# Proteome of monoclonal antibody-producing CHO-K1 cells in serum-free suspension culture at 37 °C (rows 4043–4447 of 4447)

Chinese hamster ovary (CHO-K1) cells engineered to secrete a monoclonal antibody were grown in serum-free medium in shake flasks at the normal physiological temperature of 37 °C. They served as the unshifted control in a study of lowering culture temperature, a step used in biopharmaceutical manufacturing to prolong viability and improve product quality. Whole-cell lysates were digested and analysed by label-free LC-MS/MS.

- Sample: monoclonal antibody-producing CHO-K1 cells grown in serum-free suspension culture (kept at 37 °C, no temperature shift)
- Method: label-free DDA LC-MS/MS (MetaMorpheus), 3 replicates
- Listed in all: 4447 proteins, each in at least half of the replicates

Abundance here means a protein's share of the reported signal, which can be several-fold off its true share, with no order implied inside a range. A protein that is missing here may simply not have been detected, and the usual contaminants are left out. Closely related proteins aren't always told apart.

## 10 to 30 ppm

| Gene | Description |
| --- | --- |
| Atf1 | Activating transcription factor 1 |
| C1d | Nuclear nucleic acid-binding protein C1D |
| C1r | complement subcomponent C1r |
| Cdc42ep4 | Cdc42 effector protein 4 |
| Cdk16 | Cyclin dependent kinase 16 |
| Cdk17 | Cyclin dependent kinase 17 |
| Cebpzos | CEBPZ opposite strand |
| Cggbp1 | CGG triplet repeat-binding protein 1 |
| Clk3 | dual-specificity kinase |
| Creg1 | Cellular repressor of E1A stimulated genes 1 |
| Dlgap4 | DLG associated protein 4 |
| Dnajc24 | DnaJ heat shock protein family (Hsp40) member C24 |
| Fhl3 | Four and a half LIM domains 3 |
| Fig4 | FIG4 phosphoinositide 5-phosphatase |
| Gtf2h1 | General transcription factor IIH subunit 1 |
| H671_1g1639 | Ras-related protein Rab-8A |
| H671_1g3844 | 1-acyl-sn-glycerol-3-phosphate acyltransferase |
| H671_2g7066 | Peptidyl-cysteine S-nitrosylase GAPDH |
| I79_000712 | UPF0636 protein C4orf41-like |
| I79_000805 | Splicing factor, arginine/serine-rich 15 |
| I79_000965 | Protein sidekick-2 |
| I79_001169 | Nesprin-1 |
| I79_001203 | F-box only protein 21 |
| I79_001281 | Transcription factor Sp3 |
| I79_001701 | MICAL-like protein 2 |
| I79_001723 | Dehydrogenase/reductase SDR family member 7B |
| I79_001763 | Protoheme IX farnesyltransferase, mitochondrial |
| I79_001845 | Geranylgeranyl transferase type-2 subunit beta |
| I79_002159 | DNA repair endonuclease XPF |
| I79_002362 | Protein ALO17 |
| I79_003097 | mitogen-activated protein kinase kinase |
| I79_003444 | Coiled-coil-helix-coiled-coil-helix domain-containing protein 5 |
| I79_003882 | Thioredoxin domain-containing protein 15 |
| I79_004155 | Nucleolar protein of 40 kDa |
| I79_004652 | Sulfatase-modifying factor 1 |
| I79_005143 | tRNA modification GTPase GTPBP3, mitochondrial |
| I79_005238 | RuvB-like helicase |
| I79_005529 | Band 4.1-like protein 5 |
| I79_005715 | F-box/LRR-repeat protein 20 |
| I79_006201 | Ubiquitin-conjugating enzyme E2 A |
| I79_006704 | alpha-1,2-Mannosidase |
| I79_006980 | Centrosomal protein of 55 kDa |
| I79_007773 | Spermatogenesis-associated protein 20 |
| I79_007837 | NADH dehydrogenase [ubiquinone] 1 alpha subcomplex subunit 12 |
| I79_008080 | Transcription initiation protein SPT3-like |
| I79_008333 | Protein Hook-like 2 |
| I79_009065 | Kelch-like protein 22 |
| I79_009996 | Motile sperm domain-containing protein 2 |
| I79_010050 | UPF0600 protein C5orf51-like |
| I79_010146 | Myosin phosphatase Rho-interacting protein |
| I79_010277 | Protein virilizer-like |
| I79_010325 | Protein unc-119-like B |
| I79_011222 | Cold shock domain-containing protein E1 |
| I79_011265 | cAMP-dependent protein kinase type II-alpha regulatory subunit |
| I79_011334 | Protein arginine N-methyltransferase 7 |
| I79_011389 | ATP synthase subunit |
| I79_011428 | Protein FAM115A |
| I79_011684 | Deoxynucleotidyltransferase terminal-interacting protein 1 |
| I79_011685 | Ubiquitin-conjugating enzyme E2 C |
| I79_011974 | La-related protein 1B |
| I79_012096 | Inositol monophosphatase 2 |
| I79_012180 | PHD finger protein 3 |
| I79_012193 | 60S ribosomal protein L19 |
| I79_012294 | Protein numb-like |
| I79_012303 | Acyl-coenzyme A thioesterase 1 |
| I79_012434 | TATA-box-binding protein |
| I79_013525 | Biogenesis of lysosome-related organelles complex 1 subunit 1 |
| I79_013584 | Transcription initiation factor TFIID subunit 9 |
| I79_013785 | 39S ribosomal protein L32, mitochondrial |
| I79_013998 | Atlastin-2 |
| I79_014542 | Proteasome activator complex subunit 1 |
| I79_014939 | ADP-ribosylation factor-like protein 15 |
| I79_015053 | Autophagy protein 5 |
| I79_015114 | Hyccin |
| I79_015346 | Tonsoku-like protein |
| I79_015512 | Atrial natriuretic peptide-converting enzyme |
| I79_016763 | Junction-mediating and-regulatory protein |
| I79_016995 | MANSC domain-containing protein ENSP00000370673 |
| I79_017109 | MORC family CW-type zinc finger protein 2A |
| I79_017131 | Gem-associated protein 8 |
| I79_017538 | RNA uridylyltransferase |
| I79_017948 | Ubiquitin-conjugating enzyme E2 variant 2 |
| I79_018514 | RILP-like protein 1 |
| I79_018549 | DNA-directed RNA polymerases I, II, and III subunit RPABC2 |
| I79_018781 | Protein CASC3 |
| I79_019171 | RING-type E3 ubiquitin transferase |
| I79_019365 | [Pyruvate dehydrogenase [acetyl-transferring]]-phosphatase 2, mitochondrial |
| I79_019379 | Kinesin-like protein |
| I79_019500 | Collagen alpha-1(IV) chain |
| I79_019798 | C-Rel proto-oncogene protein |
| I79_019953 | Ankyrin repeat domain-containing protein 46 |
| I79_019966 | Transmembrane protein 222 |
| I79_020009 | Phosphodiesterase |
| I79_020057 | AP complex subunit sigma |
| I79_020345 | B-cell CLL/lymphoma 7 protein family member C |
| I79_020682 | Fanconi anemia group I protein-like |
| I79_021771 | NHL repeat-containing protein 2 |
| I79_021818 | EH domain-binding protein 1-like protein 1 |
| I79_022576 | ATP-dependent RNA helicase |
| I79_024031 | Cytochrome P450 2D10 |
| I79_024236 | Sperm-associated antigen 5 |
| I79_024385 | Non-structural maintenance of chromosomes element 1 homolog |
| I79_024652 | Mitoguardin 2 |
| I79_025848 | Hydroxyacyl-coenzyme A dehydrogenase, mitochondrial |
| I79_025906 | Arpin |
| I79_025941 | WASH complex subunit 5 |
| I79_026037 | WASH complex subunit 5 |
| Inpp5k | Inositol polyphosphate 5-phosphatase K |
| LOC100753320 | Protein FRA10AC1 homolog |
| LOC100758637 | 14-3-3 protein theta |
| Map3k6 | mitogen-activated protein kinase kinase kinase |
| Mcrs1 | Microspherule protein 1 |
| Mdc1 | Mediator of DNA damage checkpoint protein 1 |
| MED16 | Mediator of RNA polymerase II transcription subunit 16 |
| Med8 | Mediator of RNA polymerase II transcription subunit 8 |
| Mgat2 | Alpha-1,6-mannosyl-glycoprotein 2-beta-N-acetylglucosaminyltransferase |
| Mrm3 | Mitochondrial rRNA methyltransferase 3 |
| Nadk | NAD(+) kinase |
| Nadsyn1 | Glutamine-dependent NAD(+) synthetase |
| Nxt1 | NTF2-related export protein |
| Pcif1 | PDX1 C-terminal inhibiting factor 1 |
| Pex16 | Peroxisomal membrane protein PEX16 |
| Polr3b | DNA-directed RNA polymerase subunit beta |
| Polr3c | DNA-directed RNA polymerase III subunit RPC3 |
| Reep4 | Receptor expression-enhancing protein |
| Rpe | Ribulose-phosphate 3-epimerase |
| Sap30 | Histone deacetylase complex subunit SAP30 |
| Timm21 | Mitochondrial import inner membrane translocase subunit Tim21 |
| Tspan14 | Tetraspanin |
| Tut1 | Speckle targeted PIP5K1A-regulated poly(A) polymerase |

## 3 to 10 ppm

| Gene name | Name |
| --- | --- |
| Amotl2 | Angiomotin like 2 |
| Ascc2 | Activating signal cointegrator 1 complex subunit 2 |
| Ascc3 | Activating signal cointegrator 1 complex subunit 3 |
| Aurkaip1 | Small ribosomal subunit protein mS38 |
| Bloc1s6 | Biogenesis of lysosome-related organelles complex 1 subunit 6 |
| C6H20orf27 | Adipose-secreted signaling protein |
| Ccdc57 | Coiled-coil domain-containing protein 57 |
| Chac2 | Gamma-glutamylcyclotransferase |
| COQ3 | Ubiquinone biosynthesis O-methyltransferase, mitochondrial |
| Ddhd2 | DDHD domain containing 2 |
| Desi1 | Desumoylating isopeptidase 1 |
| Eno2 | phosphopyruvate hydratase |
| Fam151b | Family with sequence similarity 151 member B |
| H671_1g1219 | Ragulator complex protein LAMTOR5 |
| H671_1g2048 | Induced myeloid leukemia cell differentiation protein Mcl-1-like |
| H671_4g11862 | DNA mismatch repair protein Mlh1 |
| Haus8 | HAUS augmin-like complex subunit 8 |
| Hras | small monomeric GTPase |
| I79_000109 | SET and MYND domain-containing protein 2 |
| I79_000195 | Transcription factor 25 |
| I79_000258 | GINS complex subunit 2 |
| I79_000282 | Heat shock factor-binding protein 1 |
| I79_000341 | Membrane-associated guanylate kinase, WW and PDZ domain-containing protein 1 |
| I79_000359 | RING1 and YY1-binding protein |
| I79_000615 | Uncharacterized protein DKFZp762I1415 |
| I79_000620 | Phosphatidylinositol-glycan biosynthesis class X protein |
| I79_000674 | E3 ubiquitin-protein ligase |
| I79_000687 | Ras-related GTP-binding protein |
| I79_000816 | GC-rich sequence DNA-binding factor-like |
| I79_000849 | Coiled-coil domain-containing protein 50 |
| I79_000883 | Ras-specific guanine nucleotide-releasing factor 1 |
| I79_001015 | Low-density lipoprotein receptor-related protein 8 |
| I79_001141 | Choline transporter-like protein |
| I79_001378 | Pleckstrin-likey domain-containing family G member 6 |
| I79_001484 | 65 kDa Yes-associated protein |
| I79_001608 | Cell division cycle 2-like protein kinase 5 |
| I79_001693 | Oxidized purine nucleoside triphosphate hydrolase |
| I79_001758 | F-box/WD repeat-containing protein 10 |
| I79_001814 | Histone-lysine N-methyltransferase SUV39H2 |
| I79_001870 | Uncharacterized protein |
| I79_002330 | Transcriptional adapter 3 |
| I79_002357 | Calcium-transporting ATPase |
| I79_002438 | PKHD domain-containing transmembrane protein C17orf101-like |
| I79_002807 | Rab GTPase-binding effector protein 1 |
| I79_002945 | non-specific serine/threonine protein kinase |
| I79_003021 | T-complex protein 11-like protein 1 |
| I79_003176 | Mitochondrial tumor suppressor 1-like |
| I79_003350 | R3H domain-containing protein 1 |
| I79_003791 | HAUS augmin-like complex subunit 2 |
| I79_003949 | Protein SET |
| I79_003954 | diacylglycerol kinase (ATP) |
| I79_004483 | Interferon-inducible protein |
| I79_004744 | small monomeric GTPase |
| I79_004754 | Uncharacterized protein KIAA0528 |
| I79_004818 | Protein phosphatase 1 regulatory subunit |
| I79_004839 | Troponin I, slow skeletal muscle |
| I79_004851 | Putative ATP-dependent RNA helicase DDX59 |
| I79_004860 | DNA helicase |
| I79_005096 | RNA polymerase II elongation factor ELL |
| I79_005109 | Gamma-interferon-inducible lysosomal thiol reductase |
| I79_005136 | long-chain-fatty-acid--CoA ligase |
| I79_005187 | non-specific serine/threonine protein kinase |
| I79_005220 | Serine/threonine-protein kinase Nek10 |
| I79_005353 | Nesprin-2 |
| I79_005696 | Enhancer of rudimentary homolog |
| I79_005792 | Protein TMED8 |
| I79_006165 | Peptidyl-cysteine S-nitrosylase GAPDH |
| I79_006179 | Regulator of chromosome condensation |
| I79_006194 | Regulator of nonsense transcripts 3B |
| I79_006460 | Cleavage stimulation factor 64 kDa subunit, tau variant |
| I79_007378 | Mothers against decapentaplegic homolog |
| I79_007686 | Arf-GAP with GTPase, ANK repeat and PH domain-containing protein 3 |
| I79_008009 | Disintegrin and metalloproteinase domain-containing protein 15 |
| I79_008377 | MHC class II regulatory factor RFX1 |
| I79_008513 | M-phase phosphoprotein 8 |
| I79_008847 | POU domain protein |
| I79_008996 | Opioid growth factor receptor |
| I79_009091 | Partitioning defective 6-like beta |
| I79_009290 | Interferon-induced GTP-binding protein Mx2 |
| I79_009556 | TSC22 domain family protein 2 |
| I79_009596 | G patch domain-containing protein 4 |
| I79_009702 | RING-type E3 ubiquitin transferase |
| I79_009842 | Pikachurin |
| I79_009961 | Uncharacterized protein C9orf82-like |
| I79_010301 | Polyhomeotic-like protein 3 |
| I79_010338 | Ankyrin repeat domain-containing protein 13A |
| I79_010343 | Glycolipid transfer protein |
| I79_010355 | Ubiquitin carboxyl-terminal hydrolase |
| I79_010477 | Protein NLRC5 |
| I79_010570 | FCH domain only protein 2 |
| I79_010633 | Mothers against decapentaplegic homolog |
| I79_010759 | NAD-dependent deacetylase sirtuin-2 |
| I79_010760 | NF-kappa-B inhibitor beta |
| I79_010769 | non-specific serine/threonine protein kinase |
| I79_011335 | Protein arginine N-methyltransferase 7 |
| I79_011344 | tRNA-dihydrouridine synthase 2-like |
| I79_011384 | E3 ubiquitin-protein ligase UBR5 |
| I79_011386 | ESF1-like |
| I79_011474 | Cyclin-dependent kinase 14 |
| I79_011482 | Large ribosomal subunit protein uL18 |
| I79_012033 | LanC-like protein 2 |
| I79_012118 | Breakpoint cluster region protein |
| I79_012156 | Alba-like protein C9orf23-like |
| I79_012951 | choline-phosphate cytidylyltransferase |
| I79_012971 | IQ motif and SEC7 domain-containing protein 3 |
| I79_013174 | RING-type E3 ubiquitin transferase |
| I79_013352 | Breakpoint cluster region protein |
| I79_013507 | receptor protein-tyrosine kinase |
| I79_013709 | Death domain-containing protein CRADD |
| I79_013978 | HAUS augmin-like complex subunit 7 |
| I79_014057 | Amyloid beta A4 precursor protein-binding family B member 1-interacting protein |
| I79_014079 | Uncharacterized protein C18orf8-like |
| I79_014336 | 39S ribosomal protein L38, mitochondrial |
| I79_014349 | Exocyst complex component 7 |
| I79_014547 | ditrans,polycis-polyprenyl diphosphate synthase [(2E,6E)-farnesyldiphosphate specific] |
| I79_015111 | 60S ribosomal protein L7a |
| I79_015133 | Rho GTPase-activating protein 28 |
| I79_015176 | Unconventional myosin-Ia |
| I79_015259 | Charged multivesicular body protein 1b-2 |
| I79_015313 | Protein FAM134A |
| I79_016018 | Transformation/transcription domain-associated protein |
| I79_016215 | DNA repair protein RAD51 homolog |
| I79_016532 | Protein FAM65A |
| I79_016552 | Myosin regulatory light polypeptide 9 |
| I79_016597 | Krueppel-like factor 10 |
| I79_016686 | Nuclear factor of activated T-cells 5 |
| I79_016775 | Protein WWC3 |
| I79_017321 | Telomerase protein component 1 |
| I79_017394 | Cilia- and flagella-associated protein 74 |
| I79_017453 | RNA-binding protein 7 |
| I79_017694 | Serine/threonine-protein phosphatase 2B catalytic subunit beta isoform |
| I79_018104 | GINS complex subunit 2 |
| I79_018310 | FGFR1 oncogene partner |
| I79_018445 | F-box-like/WD repeat-containing protein TBL1XR1 |
| I79_018534 | Cdc42 effector protein 1 |
| I79_018757 | YTH domain-containing family protein |
| I79_018830 | Histone-lysine N-methyltransferase |
| I79_019112 | Hedgehog protein |
| I79_019186 | Splicing factor, arginine/serine-rich 9 |
| I79_019240 | Death domain-associated protein 6 |
| I79_019508 | Transmembrane anterior posterior transformation protein 1 |
| I79_019516 | SH2B adapter protein 1 |
| I79_019519 | Rab GTPase-binding effector protein 2 |
| I79_019553 | BUD13 homolog |
| I79_019720 | Leukocyte receptor cluster member 8-like |
| I79_019849 | alanine transaminase |
| I79_020163 | Protein N-lysine methyltransferase METTL21D |
| I79_020215 | Actin-related protein 10 |
| I79_020269 | EGF-containing fibulin-like extracellular matrix protein 1 |
| I79_020391 | mRNA export factor GLE1 |
| I79_020618 | Transcriptional repressor NF-X1 |
| I79_020985 | ubiquitinyl hydrolase 1 |
| I79_021124 | Putative bifunctional methylenetetrahydrofolate dehydrogenase/cyclohydrolase 2 |
| I79_021177 | Kinesin-like protein KIF7 |
| I79_021628 | Ubiquitin-associated domain-containing protein 1 |
| I79_021654 | Beta-actin-like protein 2 |
| I79_021836 | non-specific serine/threonine protein kinase |
| I79_022113 | Tubulin beta chain |
| I79_022240 | Protein LOC339766 |
| I79_022513 | UPF0528 protein FAM172A |
| I79_022518 | Glutathione S-transferase alpha-3 |
| I79_022641 | Serine/threonine-protein phosphatase 2A 55 kDa regulatory subunit B delta isoform |
| I79_022716 | Uncharacterized protein C9orf75-like |
| I79_023062 | SPARC-like protein 1 |
| I79_023175 | Rab-like protein 2A |
| I79_023228 | Mitochondrial elongation factor 1 |
| I79_023421 | Breast cancer anti-estrogen resistance protein 3 |
| I79_023633 | 60S ribosomal protein L7 |
| I79_023818 | Dedicator of cytokinesis protein 8 |
| I79_023900 | Leucine zipper putative tumor suppressor 2 |
| I79_024137 | Pre-mRNA-splicing factor 38B |
| I79_024299 | Frataxin, mitochondrial |
| I79_024414 | Lipid scramblase CLPTM1L |
| I79_024481 | Prohibitin |
| I79_024508 | COBW domain-containing protein 1 |
| I79_024605 | Glucosamine-6-phosphate isomerase |
| I79_024655 | Endophilin-B2 |
| I79_024688 | Serologically defined colon cancer antigen 1-like |
| I79_024859 | Golgi membrane protein 1 |
| I79_025102 | Inositol polyphosphate 1-phosphatase |
| I79_025182 | GTP-binding protein GUF1-like |
| I79_025277 | Anoctamin |
| I79_025385 | Nucleoporin SEH1 |
| I79_025482 | Nuclear factor NF-kappa-B p105 subunit |
| I79_025585 | Pescadillo-like |
| I79_025743 | A-Raf proto-oncogene serine/threonine-protein kinase |
| I79_025778 | Plexin-B2 |
| I79_026034 | Zinc finger and BTB domain-containing protein 43 |
| I79_026160 | WASH complex subunit 5 |
| Ivns1abp | Influenza virus NS1A binding protein |
| Kansl3 | KAT8 regulatory NSL complex subunit 3 isoform X2 |
| Limd1 | LIM domain-containing protein 1 |
| LOC100750508 | Cytochrome P450 |
| LOC100750890 | stearoyl-CoA 9-desaturase |
| LOC100751171 | Large ribosomal subunit protein P1 |
| Lrrc8a | Leucine rich repeat containing 8 VRAC subunit A |
| Mcm3ap | 80 kDa MCM3-associated protein |
| Med28 | Mediator of RNA polymerase II transcription subunit 28 |
| Med4 | Mediator of RNA polymerase II transcription subunit 4 |
| Mgat5 | alpha-1,6-mannosyl-glycoprotein 6-beta-N-acetylglucosaminyltransferase |
| Mid1 | E3 ubiquitin-protein ligase Midline-1 |
| Mtg2 | GTP-binding protein 5 |
| Mthfs | 5-formyltetrahydrofolate cyclo-ligase |
| Nek6 | NEK6-subfamily protein kinase |
| Nfya | Nuclear transcription factor Y subunit |
| Nr2c1 | Nuclear receptor subfamily 2 group C member 1 |
| Orc6 | Origin recognition complex subunit 6 |
| Otud7b | ubiquitinyl hydrolase 1 |
| Pacc1 | Proton-activated chloride channel |
| Plgrkt | Plasminogen receptor (KT) |
| Pmf1 | Polyamine-modulated factor 1 |
| Pold4 | DNA polymerase delta subunit 4 |
| Ptpdc1 | Protein tyrosine phosphatase domain containing 1 |
| Ralgapb | Protein KIAA1219 |
| Rbsn | Rabenosyn-5 |
| Rhot2 | Mitochondrial Rho GTPase |
| Rnf2 | E3 ubiquitin-protein ligase RING2 |
| Rps19bp1 | Active regulator of SIRT1 |
| Rpusd3 | Mitochondrial mRNA pseudouridine synthase RPUSD3 |
| Scrn3 | Secernin-3 |
| Sec22a | SEC22 homolog A, vesicle trafficking protein |
| Slc7a6 | Y+L amino acid transporter 2 |
| Smug1 | Single-strand selective monofunctional uracil DNA glycosylase |
| Snx16 | Sorting nexin-16 |
| Stx18 | Syntaxin-18 |
| Taf8 | Transcription initiation factor TFIID subunit 8 |
| Tango2 | Ser/Thr-rich protein T10 in DGCR region |
| Tmem59 | Transmembrane protein 59 |
| Ttc7a | Tetratricopeptide repeat domain 7A |
| Ttpal | Alpha-tocopherol transfer protein-like |
| Vti1a | Vesicle transport through interaction with t-SNAREs homolog 1A isoform X2 |
| Wac | WW domain-containing adapter protein with coiled-coil |
| Wdr45 | WD repeat domain phosphoinositide-interacting protein 4 |
| Wipf1 | WAS/WASL-interacting protein family member 1 |
| Znf687 | Zinc finger protein 687 |
| Zwint | ZW10 interacting kinetochore protein |

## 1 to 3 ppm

| Symbol | Protein name |
| --- | --- |
| Angel2 | Protein angel homolog 2 isoform X4 |
| Gabarapl1 | Gamma-aminobutyric acid receptor-associated protein-like 1 |
| H671_1g1910 | 40S ribosomal protein S12 |
| H671_3g9704 | Peptidyl-cysteine S-nitrosylase GAPDH |
| H671_7g18211 | Integrator complex subunit 2 |
| I79_002649 | Actin-related protein 5 |
| I79_002793 | non-specific serine/threonine protein kinase |
| I79_004095 | Metal transporter |
| I79_004761 | Metalloproteinase inhibitor 2 |
| I79_005111 | Phosphatidylinositol 3-kinase regulatory subunit beta |
| I79_007795 | UPF0614 protein C14orf102-like |
| I79_010293 | Putative E3 ubiquitin-protein ligase MYCBP2 |
| I79_012105 | Proteasome assembly chaperone 2 |
| I79_012239 | TBC1 domain family member 4 |
| I79_012301 | Acyl-coenzyme A thioesterase 1 |
| I79_013125 | Host cell factor 2 |
| I79_013612 | ubiquitinyl hydrolase 1 |
| I79_015600 | Centriolin |
| I79_017934 | Alkyl transferase |
| I79_019573 | Conserved oligomeric Golgi complex subunit 5 |
| I79_020217 | Peptidyl-cysteine S-nitrosylase GAPDH |
| I79_023607 | Putative global transcription activator SNF2L2 |
| I79_023721 | Leupaxin |
| I79_024376 | Collagen alpha-2(V) chain |
| I79_024961 | Uncharacterized protein C19orf29-like |
| I79_025399 | alpha-1,2-Mannosidase |
| Kdm1b | Lysine demethylase 1B |
| Loxl4 | Lysyl oxidase homolog 4 isoform X2 |
| Med27 | Mediator of RNA polymerase II transcription subunit 27 |
| Oard1 | ADP-ribose glycohydrolase OARD1 isoform X2 |
| Polr3g | DNA-directed RNA polymerase III subunit RPC7 |
| Rilpl2 | RILP-like protein 2 |
| Slc25a35 | Solute carrier family 25 member 35 |
| Slf2 | Protein FAM178A |
| Ssr2 | Translocon-associated protein subunit beta |
| Tmem167a | Protein kish |

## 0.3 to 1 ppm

| Gene | Protein name |
| --- | --- |
| Gmeb2 | Glucocorticoid modulatory element-binding protein 2 |
| I79_017876 | WD repeat-containing protein 59 |
| I79_025739 | WD repeat-containing protein 67 |